## Venom proteome of the Gaboon viper (Bitis gabonica)

Lyophilized venom pooled from several Gaboon vipers, a large sub-Saharan African viper, was digested with trypsin and analysed by label-free LC-MS/MS. Peptides were matched against all snake protein sequences in UniProt, so some proteins carry the names of entries from closely related species. Viper venoms are typically rich in metalloproteinases, serine proteases, phospholipases A2 and C-type lectin-like proteins that disrupt blood clotting and damage tissue.

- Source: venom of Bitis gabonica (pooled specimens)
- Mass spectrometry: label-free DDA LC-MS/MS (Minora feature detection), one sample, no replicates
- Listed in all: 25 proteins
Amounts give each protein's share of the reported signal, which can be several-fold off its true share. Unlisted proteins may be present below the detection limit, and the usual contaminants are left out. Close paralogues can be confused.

1. Zinc metalloproteinase/disintegrin (Q6T271); 16%
2. Metalloprotease 3 (Q6T270); 9.7%
3. Disintegrin gabonin-2 (Q6T6T2); 9.1%
4. C-type lectin like protein 3 (I7JX23); 7.3%
5. Bitiscystatin (Q6T6T4); 4.3%
6. Snake venom serine protease homolog rhinocerase 2 (rhinocerase); 3.7%
7. Vascular endothelial growth factor A (P83906); 3.6%
8. Kunitz-type serine protease inhibitor bitisilin-1 (Q6T6T5); 3.1%
9. Kunitz-type serine protease inhibitor bitisilin-2 (Q6T6S5); 2.9%
10. Snake venom serine protease rhinocerase (P86497); 2.7%
11. Phospholipase A2-1 (Q6T7B8); 2.2%
12. Glutamyl aminopeptidase (ap-A); 1.5%
13. Metalloproteinase MP-2 (Q4QT06); 1.3%
14. Disintegrin isoform Dc-1 (Q4JCR9); 1.2%
15. C-type lectin like protein 4 (I7JA31); 0.88%
16. Snaclec rhinocetin subunit alpha (I7JUQ0); 0.79%
17. Metalloprotease 2 (Q6T6S6); 0.51%
18. C-type lectin 1 (Q6T7B7); 0.41%
19. Snaclec rhinocetin subunit beta (I7ICN3); 0.32%
20. Snaclec 3 (Q6T7B5); 0.21%
21. Nerve growth factor (Q6T6T1); 0.12%
22. Snaclec 5 (Q6X5T3); 0.022%
23. Disintegrin gabonin-1 (Q6T6T3); 0.02%
24. L-amino-acid oxidase (Q6T627); 0.0031%
25. Kunitz-type serine protease inhibitor bitisilin-3 (Q6T269); 0.0027%

Metalloproteinases, the disintegrin gabonin-2, C-type lectin-like proteins and the cysteine protease inhibitor bitiscystatin lead the list, while phospholipase A2 is a minor component. Several serine protease and snaclec entries are named after Bitis rhinoceros, a close relative, because the shared sequences were first described there.